**Labeo rohita ROHU_017410 Glucose-6-phosphate 1-dehydrogenase**

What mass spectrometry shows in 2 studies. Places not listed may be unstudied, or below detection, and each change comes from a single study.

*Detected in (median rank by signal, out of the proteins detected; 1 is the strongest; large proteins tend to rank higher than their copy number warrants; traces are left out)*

kidney (Labeo rohita with Edwardsiella tarda) [#110 of 660 (1 study)]
kidney [#280 of 820 (1 study)]
intestine [#580 of 2000 (1 study)]